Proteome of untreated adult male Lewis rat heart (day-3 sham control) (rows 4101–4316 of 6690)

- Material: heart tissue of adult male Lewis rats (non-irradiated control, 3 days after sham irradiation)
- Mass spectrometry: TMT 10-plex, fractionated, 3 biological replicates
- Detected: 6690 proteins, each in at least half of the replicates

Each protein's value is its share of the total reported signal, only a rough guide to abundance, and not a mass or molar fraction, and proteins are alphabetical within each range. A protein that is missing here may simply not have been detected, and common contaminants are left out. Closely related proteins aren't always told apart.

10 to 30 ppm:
gene,protein id,description
A0A0G2K6T8,A0A0G2K6T8,Uncharacterized protein
Aamp,B0K024,Aamp protein
Ace,P47820,Angiotensin-converting enzyme
Adam17,Q9Z1K9,Disintegrin and metalloproteinase domain-containing protein 17
Adck5,G3V9I7,AarF domain-containing kinase 5
Ago3,F1LUS2,Protein argonaute-3
Akr1e2,Q5U1Y4,"1,5-anhydro-D-fructose reductase"
Alg6,F1LMD6,"Alpha-1,3-glucosyltransferase"
Anapc2,B2RYJ1,Anapc2 protein
Anp32b,Q9EST6,Acidic leucine-rich nuclear phosphoprotein 32 family member B
Apaf1,Q9EPV5,Apoptotic protease-activating factor 1
Apba3,O70248,Amyloid-beta A4 precursor protein-binding family A member 3
Apoc4,P55797,Apolipoprotein C-IV
Arsb,B4F7E2,Arylsulfatase B
Atg9a,Q5FWU3,Autophagy-related protein 9A
Atp11b,A0A0G2K3P7,Phospholipid-transporting ATPase
Bin3,F1LN96,Bridging integrator 3
Bloc1s4,G3V6R9,Biogenesis of lysosomal organelles complex 1 subunit 4
Bola1,Q06C60,BolA family member 1
Bola2,D4A9P7,BolA family member 2
Bri3bp,Q5U3Z5,BRI3-binding protein
Bsdc1,D4A3M7,BSD domain-containing 1
Cadps,Q62717,Calcium-dependent secretion activator 1
Capn7,Q499T5,Calpain 7
Ccdc115,B2GV96,Coiled-coil domain-containing 115
Ccnt1,D3ZC98,Cyclin T1
Cep170b,D4A1G8,Centrosomal protein 170B
Cep85,A0A0G2JUV7,Centrosomal protein 85
Cggbp1,D4ADB4,CGG triplet repeat binding protein 1 (Predicted)
Cherp,D3ZAX5,Calcium homeostasis endoplasmic reticulum protein
Chm,G3V607,Rab proteins geranylgeranyltransferase component A
Cnnm3,D4ACK7,Cyclin and CBS domain divalent metal cation transport mediator 3
Cnpy3,B2RYF8,Cnpy3 protein
Cntnap1,P97846,Contactin-associated protein 1
Commd9,B3SVE6,Neuroprotective protein 9
Cox4i2,Q91Y94,"Cytochrome c oxidase subunit 4 isoform 2, mitochondrial"
Crnkl1,P63155,Crooked neck-like protein 1
Dapk3,O88764,Death-associated protein kinase 3
Dcbld2,Q91ZV2,"Discoidin, CUB and LCCL domain-containing protein 2"
Dchs1,D4ACX8,Protocadherin-16
Ddx50,D3ZG48,DExD-box helicase 50
Dennd4b,F1LTT7,DENN domain-containing 4B
Dhps,Q6AY53,Deoxyhypusine synthase
Dido1,D3ZWL9,Death inducer-obliterator 1
Dnajc2,Q7TQ20,DnaJ homolog subfamily C member 2
Dnajc9,A8QIC3,"DnaJ (Hsp40) homolog, subfamily C, member 9 (Predicted)"
Dnm1,P21575,Dynamin-1
Dym,B4F766,Dymeclin
Ebna1bp2,Q5M920,EBNA1 binding protein 2
Elp4,B0BN35,LOC687694 protein
Endod1,D3ZIP8,Endonuclease domain containing 1
Eri3,A0A1B0GWR1,ERI1 exoribonuclease family member 3
Etfbkmt,Q6P7Q0,Electron transfer flavoprotein beta subunit lysine methyltransferase
Exoc3l4,B2GUV9,Exocyst complex component 3-like 4
Exog,D3ZTW9,"Endonuclease G-like 1 (Predicted), isoform CRA_d"
Exosc9,Q4QR75,Exosome complex component RRP45
Fam3c,A0A0G2JUB0,Protein FAM3C
Fastkd1,D3ZFR0,FAST kinase domains 1
Fkbp10,Q5U2V1,Peptidylprolyl isomerase
Gab1,C6JUQ2,GRB2-associated binding protein 1 long isoform
Gas6,Q63772,Growth arrest-specific protein 6
Gbp3,D3ZJ56,Guanylate-binding protein 3
Gcc1,D3ZPA1,GRIP and coiled-coil domain-containing 1
Gfer,Q63042,FAD-linked sulfhydryl oxidase ALR
Gga3,D3ZHG8,"Golgi associated, gamma adaptin ear containing, ARF binding protein 3 (Predicted)"
Gimap9,Q3ZAV4,GIMAP9
Gla,D3ZJF9,Alpha-galactosidase
Glb1,D3ZUM4,Beta-galactosidase
Glnd1,A0A1K0GGD5,Globin d1
GLTP,B0BNM9,Glycolipid transfer protein
Gnl3l,D3ZMZ9,G protein nucleolar 3-like
Gpaa1,Q6AYM8,Glycosylphosphatidylinositol anchor attachment 1
Gpkow,G3V8Z3,G patch domain and KOW motifs
Gpr107,D3ZWZ9,Protein GPR107
Gsdmd,A0A096MJ11,Gasdermin D
Gtpbp8,Q5BK22,GTP-binding protein 8
Heatr5a,F1LSK5,HEAT repeat-containing 5A
Heg1,F1M9I4,Heart development protein with EGF-like domains 1
Hnrnph2,Q6AY09,Heterogeneous nuclear ribonucleoprotein H2
Ifi35,Q5M849,Interferon-induced protein 35
Ighmbp2,F1LQE6,DNA-binding protein SMUBP-2
Il6st,F1LPK1,Interleukin-6 receptor subunit beta
Itch,A0A0G2K9T1,E3 ubiquitin-protein ligase
Itpr3,Q63269,"Inositol 1,4,5-trisphosphate-gated calcium channel ITPR3"
Jagn1,Q4KM64,Protein jagunal homolog 1
Kdelr1,Q569A6,ER lumen protein-retaining receptor 1
Kidins220,Q9EQG6,Kinase D-interacting substrate of 220 kDa
Kif16b,D3ZFN9,Kinesin family member 16B
Lamtor3,Q5U204,Ragulator complex protein LAMTOR3
Lipa,Q64194,Lysosomal acid lipase/cholesteryl ester hydrolase
Lmf1,D3ZF16,Lipase maturation factor
Lmf2,A1L1J9,Lipase maturation factor 2
LOC100909750,F1M0A6,Tyrosine-protein kinase
LOC100910506,A0A0G2K2L8,Peripheral plasma membrane protein CASK-like
LOC100911130,D4ACA5,Mitochondrial import inner membrane translocase subunit TIM17
LOC685619,D3ZL21,Similar to TP53-regulating kinase (p53-related protein kinase) (Nori-2)
Lsm7,D4A2D8,"LSM7 homolog, U6 small nuclear RNA and mRNA degradation-associated"
Lsm8,B2RZB6,"LSM8 homolog, U6 small nuclear RNA associated (S. cerevisiae)"
magel-D,Q9EPI7,Putative MAGE-like protein
March5,B0BNF6,Membrane-associated ring finger (C3HC4) 5
Masp2,A2VCV7,Mannan-binding lectin serine peptidase 2
Mblac2,D4A249,Metallo-beta-lactamase domain-containing 2
Mboat7,B5DFK0,Leng4 protein
Mical1,D3ZBP4,[F-actin]-monooxygenase MICAL1
Mrpl18,B2RZ57,Mitochondrial ribosomal protein L18
Mrps12,D3ZQX3,Mitochondrial ribosomal protein S12
Mrps18b,F6Q5K7,Mitochondrial ribosomal protein S18B
Mug2,Q6IE52,Murinoglobulin-2
Myo1f,D4A7X9,Myosin IF
Myorg,D4AE63,Myogenesis-regulating glycosidase
Ncald,Q5PQN0,Neurocalcin-delta
Ncstn,Q8CGU6,Nicastrin
Necap2,Q6P756,Adaptin ear-binding coat-associated protein 2
Nop16,Q1RP77,Nucleolar protein 16
Ntmt1,Q5BJX0,N-terminal Xaa-Pro-Lys N-methyltransferase 1
Nudt16l1,Q3B8R8,Nudt16l1 protein
Nup43,B0BNB5,LOC683983 protein
Nup85,Q4QQS8,Nuclear pore complex protein Nup85
Nxf1,F1MA52,Nuclear RNA export factor 1
Otulin,B0BMY6,LOC64038 protein
Oxld1,M0R3T0,Oxidoreductase-like domain-containing 1
P4ha2,A0A0G2JYL4,Prolyl 4-hydroxylase subunit alpha 2
Pcmtd2,D3ZY20,"Protein-L-isoaspartate (D-aspartate) O-methyltransferase domain containing 2 (Predicted), isoform CRA_b"
Pfn2,D3ZDU5,Profilin
Pgap1,Q765A7,GPI inositol-deacylase
Pik3r1,F1LNG5,Phosphatidylinositol 3-kinase regulatory subunit alpha
Pla2g7,Q5M7T7,Platelet-activating factor acetylhydrolase
Plcb1,P10687,"1-phosphatidylinositol 4,5-bisphosphate phosphodiesterase beta-1"
Plpp7,Q5FVJ3,Inactive phospholipid phosphatase 7
Plscr2,Q6AYD7,Phospholipid scramblase
Poglut1,A0A140TAF7,Protein O-glucosyltransferase 1
Polr1c,Q5RJK9,Polymerase (RNA) I polypeptide C
Polr2d,D4A259,Polymerase (RNA) II (DNA directed) polypeptide D (Predicted)
Ppm1l,M0R5V1,"Protein phosphatase, Mg2+/Mn2+-dependent, 1L"
Ppp1r10,A4QN30,"Protein phosphatase 1, regulatory subunit 10"
Ppp2r5b,Q80W83,Serine/threonine-protein phosphatase 2A 56 kDa regulatory subunit beta isoform
Praf2,A0A0G2JTX2,PRA1 family protein
Prkrip1,B0BMS9,PRKR-interacting protein 1
Prmt9,D3ZDR5,Protein arginine methyltransferase 9
Prpsap1,Q6AYZ7,Phosphoribosyl pyrophosphate synthetase-associated protein 1
Ptp4a3,B0K032,"Protein tyrosine phosphatase 4a3 (Predicted), isoform CRA_a"
Purg,D3ZYS1,Purine-rich element-binding protein G
Pycr2,Q6AY23,Pyrroline-5-carboxylate reductase 2
Q31266,Q31266,MHC class I RT1.Aw3 protein
Rab20,D4AAE6,"RAB20, member RAS oncogene family"
Rab4b,P51146,Ras-related protein Rab-4B
Rabgef1,G3V631,"RAB guanine nucleotide exchange factor (GEF) 1 (Predicted), isoform CRA_a"
Ranbp6,D4A634,RAN-binding protein 6
Rbfa,A0A0G2K1B0,"RCG20569, isoform CRA_b"
Rbm3,G3V6P6,"RNA binding motif protein 3, isoform CRA_a"
Rbm38,D3ZGE9,RNA-binding motif protein 38
Rbm45,G3V9K8,Developmentally regulated RNA-binding protein 1
Rbmxrtl,P84586,"RNA-binding motif protein, X chromosome retrogene-like"
RGD1307929,F1LSX1,Similar to CG14967-PA
Rpl22l1,B2RZD5,"RCG41580, isoform CRA_a"
Rplp1,P19944,Large ribosomal subunit protein P1
Rt1da,Q6T4R6,MHC class II antigen alpha chain
S1pr1,P48303,Sphingosine 1-phosphate receptor 1
Samd4a,A0A0G2JUK8,Protein Smaug homolog 1
Sbk2,B1WBU5,Serine/threonine-protein kinase SBK2
Scamp2,Q5U2U4,Secretory carrier-associated membrane protein
Sdhaf1,B0K036,"Succinate dehydrogenase assembly factor 1, mitochondrial"
Selenof,Q923V8,Selenoprotein F
Sephs1,D3ZFY0,Selenophosphate synthetase 1
Setd7,D4ADE5,Histone-lysine N-methyltransferase SETD7
Sf3b5,D4A5T1,Splicing factor 3B subunit 5
Slc27a4,G3V7V3,"Solute carrier family 27 (Fatty acid transporter), member 4"
Slc29a1,O54698,Equilibrative nucleoside transporter 1
Slc3a2,Q794F9,Amino acid transporter heavy chain SLC3A2
Slc43a3,D4A832,"Solute carrier family 43, member 3"
Slc4a4,A0A0H2UHB7,Anion exchange protein
Slc9a1,P26431,Sodium/hydrogen exchanger 1
Smad4,O70437,Mothers against decapentaplegic homolog 4
Smarcb1,Q4KLI0,"SWI/SNF related, matrix associated, actin dependent regulator of chromatin, subfamily b, member 1, isoform CRA_b"
Snupn,Q68FP5,Snurportin-1
Spast,B2RYN7,Spastin
Ssr3,Q08013,Translocon-associated protein subunit gamma
Stat6,Q1KQ07,Signal transducer and activator of transcription
Stx16,A0A0G2K528,Syntaxin 16
Surf6,Q5BJZ4,Surfeit 6
Tbc1d10b,D3ZSY8,"TBC1 domain family, member 10b"
Tcaim,P0DKR2,"T-cell activation inhibitor, mitochondrial"
Tcp11l2,Q568Z0,T-complex protein 11-like protein 2
Tead1,Q6QQT9,TEF-1 theta
Terf2ip,Q5EAN7,Telomeric repeat-binding factor 2-interacting protein 1
Tfb1m,Q811P6,"Dimethyladenosine transferase 1, mitochondrial"
Thy1,P01830,Thy-1 membrane glycoprotein
Tmcc1,D3ZH14,Transmembrane and coiled-coil domain family 1
Tmem41a,B1WC43,LOC681708 protein
Tnni1,A0A096MIZ5,"Troponin I, slow skeletal muscle"
Tra2a,B1WC25,Tra2a protein
Tspan18,D4A3U2,Tetraspanin
Tsr2,G3V6B8,"RCG38965, isoform CRA_a"
Ublcp1,Q5FWT7,Ubiquitin-like domain-containing CTD phosphatase 1
Uqcc3,P0CD94,Ubiquinol-cytochrome-c reductase complex assembly factor 3
Vav2,D3ZYG0,Vav guanine nucleotide exchange factor 2
Vps37c,B5DFF4,"VPS37C, ESCRT-I subunit"
Vti1a,F1LT41,Vesicle transport through interaction with t-SNAREs homolog 1A
Wdr11,D3Z9L5,WD repeat domain 11
Wdr12,P61480,Ribosome biogenesis protein WDR12
Wdr20,A0A0G2K2B7,WD repeat domain 20
Wdr26,F1LTR1,WD repeat-containing protein 26
Wdr41,B2RYI7,Wdr41 protein
Wwc3,M0R8P6,WWC family member 3
Xrcc4,Q5XI44,X-ray repair complementing defective repair in Chinese hamster cells 4
Xrcc5,Q6P7P8,X-ray repair cross-complementing protein 5
Ythdf1,Q4V8J6,YTH N(6)-methyladenosine RNA-binding protein 1
Zc2hc1a,A0A0G2K782,"Zinc finger, C2HC-type-containing 1A"
Zc3h11a,Q0ZFS5,Zinc finger CCCH-type-containing 11A
Zc3h14,D4A652,Zinc finger CCCH domain-containing protein 14
Zc3h7b,A0A0G2K214,Zinc finger CCCH-type-containing 7B
Zeb1,E9PT24,Zinc finger E-box-binding homeobox 1
Zfp598,D3ZR64,Zinc finger protein 598
Zfp629,D3ZJW5,"Zinc finger protein 629, isoform CRA_b"
Zfyve16,D4ADF6,Zinc finger FYVE-type-containing 16
Znfx1,F1LMA9,"Zinc finger, NFX1-type-containing 1"